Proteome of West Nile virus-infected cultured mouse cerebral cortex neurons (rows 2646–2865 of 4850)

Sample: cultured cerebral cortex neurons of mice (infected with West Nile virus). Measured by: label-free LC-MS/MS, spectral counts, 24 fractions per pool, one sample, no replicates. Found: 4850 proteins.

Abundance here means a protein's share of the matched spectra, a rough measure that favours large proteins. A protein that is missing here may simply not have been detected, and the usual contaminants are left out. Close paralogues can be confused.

Rank,Symbol,Name,Amount (ppm)
2646,Csnk1e,Casein kinase I isoform epsilon,74
2647,Nop14,Nucleolar protein 14,74
2648,Nek9,Serine/threonine-protein kinase Nek9,74
2649,Unc13a,Protein unc-13 homolog A,74
2650,Mipep,Mitochondrial intermediate peptidase,74
2651,Ubp1,Upstream-binding protein 1,74
2652,Lonp2,"Lon protease homolog 2, peroxisomal",74
2653,Slirp,"SRA stem-loop-interacting RNA-binding protein, mitochondrial",74
2654,Samd4b,Protein Smaug homolog 2,74
2655,Cdc73,Parafibromin,74
2656,Magi3,"Membrane-associated guanylate kinase, WW and PDZ domain-containing protein 3",74
2657,Ssu72,RNA polymerase II subunit A C-terminal domain phosphatase SSU72,74
2658,Q8C3W1,Uncharacterized protein C1orf198 homolog,74
2659,Mlec,Malectin,74
2660,Ubl7,Ubiquitin-like protein 7,74
2661,Rasa3,Ras GTPase-activating protein 3,74
2662,Arhgdib,Rho GDP-dissociation inhibitor 2,74
2663,Fbxo22,F-box only protein 22,74
2664,Lrch2,Leucine-rich repeat and calponin homology domain-containing protein 2,74
2665,Glrx5,"Glutaredoxin-related protein 5, mitochondrial",74
2666,Ufl1,E3 UFM1-protein ligase 1,74
2667,Ankrd44,Serine/threonine-protein phosphatase 6 regulatory ankyrin repeat subunit B,74
2668,Ampd2,AMP deaminase 2,74
2669,Gcc1,GRIP and coiled-coil domain-containing protein 1,74
2670,Tubgcp2,Gamma-tubulin complex component 2,74
2671,Pten,"Phosphatidylinositol 3,4,5-trisphosphate 3-phosphatase and dual-specificity protein phosphatase PTEN",74
2672,Cend1,Cell cycle exit and neuronal differentiation protein 1,74
2673,Cebpz,CCAAT/enhancer-binding protein zeta,74
2674,Dmxl1,DmX-like protein 1,74
2675,Srr,Serine racemase,74
2676,Brap,BRCA1-associated protein,74
2677,Bysl,Bystin,74
2678,Trappc12,Trafficking protein particle complex subunit 12,74
2679,Sh3pxd2b,SH3 and PX domain-containing protein 2B,74
2680,Gpx1,Glutathione peroxidase 1,74
2681,Irf2bp2,Interferon regulatory factor 2-binding protein 2,74
2682,Homer1,Homer protein homolog 1,74
2683,Rps6ka3,Ribosomal protein S6 kinase alpha-3,74
2684,Ndufc2,NADH dehydrogenase [ubiquinone] 1 subunit C2,74
2685,Clpb,Mitochondrial disaggregase,74
2686,Mrpl40,Large ribosomal subunit protein mL40,74
2687,Mrpl46,Large ribosomal subunit protein mL46,74
2688,Acsbg1,Long-chain-fatty-acid--CoA ligase ACSBG1,74
2689,Vezt,Vezatin,74
2690,Cyth2,Cytohesin-2,74
2691,Dpp6,A-type potassium channel modulatory protein DPP6,74
2692,Ubl4a,Ubiquitin-like protein 4A,74
2693,Taco1,Translational activator of cytochrome c oxidase 1,74
2694,Lipe,Hormone-sensitive lipase,74
2695,Gtf3c5,General transcription factor 3C polypeptide 5,74
2696,Wrnip1,ATPase WRNIP1,74
2697,Fam234b,Protein FAM234B,74
2698,Cwf19l1,CWF19-like protein 1,74
2699,Purg,Purine-rich element-binding protein gamma,74
2700,Vldlr,Very low-density lipoprotein receptor,74
2701,Bckdha,"2-oxoisovalerate dehydrogenase subunit alpha, mitochondrial",74
2702,Ggt7,Glutathione hydrolase 7,74
2703,Nkrf,NF-kappa-B-repressing factor,74
2704,Morf4l1,Mortality factor 4-like protein 1,74
2705,Dhodh,"Dihydroorotate dehydrogenase (quinone), mitochondrial",74
2706,Dhfr,Dihydrofolate reductase,74
2707,Ccdc50,Coiled-coil domain-containing protein 50,74
2708,Atp5pf,"ATP synthase peripheral stalk subunit F6, mitochondrial",70
2709,Slain2,SLAIN motif-containing protein 2,70
2710,Taf6,Transcription initiation factor TFIID subunit 6,70
2711,Armh3,Armadillo-like helical domain-containing protein 3,70
2712,Gria1,Glutamate receptor 1,70
2713,Vps37c,Vacuolar protein sorting-associated protein 37C,70
2714,Coasy,Bifunctional coenzyme A synthase,70
2715,Actr3b,Actin-related protein 3B,70
2716,Grm5,Metabotropic glutamate receptor 5,70
2717,Srp14,Signal recognition particle 14 kDa protein,70
2718,Ttc1,Tetratricopeptide repeat protein 1,70
2719,Pdlim5,PDZ and LIM domain protein 5,70
2720,Rac3,Ras-related C3 botulinum toxin substrate 3,70
2721,Pdpr,"Pyruvate dehydrogenase phosphatase regulatory subunit, mitochondrial",70
2722,Mrps23,Small ribosomal subunit protein mS23,70
2723,Pex1,Peroxisomal ATPase PEX1,70
2724,Tex10,Testis-expressed protein 10,70
2725,Ndufa11,NADH dehydrogenase [ubiquinone] 1 alpha subcomplex subunit 11,70
2726,Tgm2,Protein-glutamine gamma-glutamyltransferase 2,70
2727,Brd9,Bromodomain-containing protein 9,70
2728,Dnajc5,DnaJ homolog subfamily C member 5,70
2729,Tial1,Nucleolysin TIAR,70
2730,Gatm,"Glycine amidinotransferase, mitochondrial",70
2731,Fbxo41,F-box only protein 41,70
2732,Cpne3,Copine-3,70
2733,Atox1,Copper transport protein ATOX1,70
2734,Nfasc,Neurofascin,70
2735,Stx16,Syntaxin-16,70
2736,Stk24,Serine/threonine-protein kinase 24,70
2737,Jpt2,Jupiter microtubule associated homolog 2,70
2738,Robo2,Roundabout homolog 2,70
2739,Mtfr1l,Mitochondrial fission regulator 1-like,70
2740,Slc1a2,Excitatory amino acid transporter 2,70
2741,Klhdc4,Kelch domain-containing protein 4,70
2742,Bnip1,Vesicle transport protein SEC20,70
2743,Acss2,"Acetyl-coenzyme A synthetase, cytoplasmic",70
2744,Mark2,Serine/threonine-protein kinase MARK2,70
2745,Timm29,Mitochondrial import inner membrane translocase subunit Tim29,70
2746,Med14,Mediator of RNA polymerase II transcription subunit 14,70
2747,Ppp1r12b,Protein phosphatase 1 regulatory subunit 12B,70
2748,Nagk,N-acetyl-D-glucosamine kinase,70
2749,Pycr1,"Pyrroline-5-carboxylate reductase 1, mitochondrial",70
2750,Cds2,Phosphatidate cytidylyltransferase 2,70
2751,Kif4,Chromosome-associated kinesin KIF4,70
2752,Vwa8,von Willebrand factor A domain-containing protein 8,70
2753,Ube2q1,Ubiquitin-conjugating enzyme E2 Q1,70
2754,Pigs,GPI-anchor transamidase component PIGS,70
2755,Blvra,Biliverdin reductase A,70
2756,Golga1,Golgin subfamily A member 1,70
2757,Hat1,Histone acetyltransferase type B catalytic subunit,70
2758,Mrpl24,Large ribosomal subunit protein uL24m,70
2759,Vipas39,Spermatogenesis-defective protein 39 homolog,70
2760,Hmbs,Porphobilinogen deaminase,70
2761,Hid1,Protein HID1,70
2762,Meis2,Homeobox protein Meis2,70
2763,Cdk4,Cyclin-dependent kinase 4,70
2764,Lgalsl,Galectin-related protein,70
2765,Brcc3,Lys-63-specific deubiquitinase BRCC36,70
2766,Trim9,E3 ubiquitin-protein ligase TRIM9,70
2767,Smad4,Mothers against decapentaplegic homolog 4,70
2768,Copz1,Coatomer subunit zeta-1,70
2769,Rbp1,Retinol-binding protein 1,70
2770,Apoe,Apolipoprotein E,70
2771,Agpat4,1-acyl-sn-glycerol-3-phosphate acyltransferase delta,70
2772,Exosc7,Exosome complex exonuclease RRP42,70
2773,Lancl1,Glutathione S-transferase LANCL1,70
2774,Alkbh8,tRNA (carboxymethyluridine(34)-5-O)-methyltransferase ALKBH8,70
2775,Numbl,Numb-like protein,70
2776,Pdcl,Phosducin-like protein,70
2777,Ddx3y,ATP-dependent RNA helicase DDX3Y,70
2778,Dph2,2-(3-amino-3-carboxypropyl)histidine synthase subunit 2,70
2779,Fahd2a,"Oxaloacetate tautomerase Fahd2a, mitochondrial",70
2780,Wapl,Wings apart-like protein homolog,70
2781,Reep5,Receptor expression-enhancing protein 5,70
2782,Nudt9,"ADP-ribose pyrophosphatase, mitochondrial",70
2783,Cdk1,Cyclin-dependent kinase 1,70
2784,Dpy30,Protein dpy-30 homolog,70
2785,Prkcb,Protein kinase C beta type,70
2786,Fez1,Fasciculation and elongation protein zeta-1,70
2787,Ube2z,Ubiquitin-conjugating enzyme E2 Z,70
2788,Atp5mg,"ATP synthase F(0) complex subunit g, mitochondrial",70
2789,Praf2,PRA1 family protein 2,70
2790,Unc119,Protein unc-119 homolog A,70
2791,Faah,Fatty-acid amide hydrolase 1,70
2792,Cggbp1,CGG triplet repeat-binding protein 1,70
2793,Washc1,WASH complex subunit 1,70
2794,Nol4l,Nucleolar protein 4-like,70
2795,Acbd6,Acyl-CoA-binding domain-containing protein 6,70
2796,Mcf2l,Guanine nucleotide exchange factor DBS,70
2797,Mrps35,Small ribosomal subunit protein mS35,70
2798,Snrpc,U1 small nuclear ribonucleoprotein C,70
2799,Grcc10,Protein C10,70
2800,Asah1,Acid ceramidase,70
2801,Wdr46,WD repeat-containing protein 46,70
2802,Lypla1,Acyl-protein thioesterase 1,70
2803,Pik3r4,Phosphoinositide 3-kinase regulatory subunit 4,70
2804,Rab23,Ras-related protein Rab-23,70
2805,Znf318,Zinc finger protein 318,70
2806,Psd2,PH and SEC7 domain-containing protein 2,70
2807,Hpca/Hpcal1/Ncald,Neuron-specific calcium-binding protein hippocalcin,66
2808,Pdpk1,3-phosphoinositide-dependent protein kinase 1,66
2809,Rngtt,mRNA-capping enzyme,66
2810,Txndc12,Thioredoxin domain-containing protein 12,66
2811,Sncb,Beta-synuclein,66
2812,Rrp1,Ribosomal RNA processing protein 1 homolog A,66
2813,Sik3,Serine/threonine-protein kinase SIK3,66
2814,Decr1,"2,4-dienoyl-CoA reductase [(3E)-enoyl-CoA-producing], mitochondrial",66
2815,Slc25a25,Mitochondrial adenyl nucleotide antiporter SLC25A25,66
2816,Ndufb11,"NADH dehydrogenase [ubiquinone] 1 beta subcomplex subunit 11, mitochondrial",66
2817,Pef1,Peflin,66
2818,Uqcrh,"Cytochrome b-c1 complex subunit 6, mitochondrial",66
2819,Minpp1,Multiple inositol polyphosphate phosphatase 1,66
2820,Map4k3,Mitogen-activated protein kinase kinase kinase kinase 3,66
2821,Sez6,Seizure protein 6,66
2822,Arhgef1,Rho guanine nucleotide exchange factor 1,66
2823,Arih2,E3 ubiquitin-protein ligase ARIH2,66
2824,Rab31,Ras-related protein Rab-31,66
2825,Reps1,RalBP1-associated Eps domain-containing protein 1,66
2826,Ntmt1,N-terminal Xaa-Pro-Lys N-methyltransferase 1,66
2827,Erc2,ERC protein 2,66
2828,Hypk,Huntingtin-interacting protein K,66
2829,Tbcc,Tubulin-specific chaperone C,66
2830,Znf148,Zinc finger protein 148,66
2831,Atl3,Atlastin-3,66
2832,Pex14,Peroxisomal membrane protein PEX14,66
2833,Mex3d,RNA-binding protein MEX3D,66
2834,Golph3,Golgi phosphoprotein 3,66
2835,Ctsa,Lysosomal protective protein,66
2836,Bola2,BolA-like protein 2,66
2837,Rheb,GTP-binding protein Rheb,66
2838,Rabgap1l,Rab GTPase-activating protein 1-like,66
2839,Wnk3,Serine/threonine-protein kinase WNK3,66
2840,Ift22,Intraflagellar transport protein 22 homolog,66
2841,Vps26a,Vacuolar protein sorting-associated protein 26A,66
2842,Myo16,Unconventional myosin-XVI,66
2843,Mpped2,Metallophosphoesterase MPPED2,66
2844,Mepce,7SK snRNA methylphosphate capping enzyme,66
2845,Arhgap39,Rho GTPase-activating protein 39,66
2846,Mest,Mesoderm-specific transcript protein,66
2847,Myl6b,Myosin light chain 6B,66
2848,Rab8b,Ras-related protein Rab-8B,66
2849,Wasf3,Actin-binding protein WASF3,66
2850,Med12,Mediator of RNA polymerase II transcription subunit 12,66
2851,Fhip2a,FHF complex subunit HOOK interacting protein 2A,66
2852,Ptpra,Receptor-type tyrosine-protein phosphatase alpha,66
2853,Ptk7,Inactive tyrosine-protein kinase 7,66
2854,Mphosph10,U3 small nucleolar ribonucleoprotein protein MPP10,66
2855,Trmt2a,tRNA (uracil-5-)-methyltransferase homolog A,66
2856,Sf3b5,Splicing factor 3B subunit 5,66
2857,Med17,Mediator of RNA polymerase II transcription subunit 17,66
2858,Mtmr9,Myotubularin-related protein 9,66
2859,Atf2,Cyclic AMP-dependent transcription factor ATF-2,66
2860,Sptlc2,Serine palmitoyltransferase 2,66
2861,Fat4,Protocadherin Fat 4,66
2862,Ptgfrn,Prostaglandin F2 receptor negative regulator,66
2863,Akap8l,A-kinase anchor protein 8-like,66
2864,Tcf25,Ribosome quality control complex subunit TCF25,66
2865,Tbc1d13,TBC1 domain family member 13,66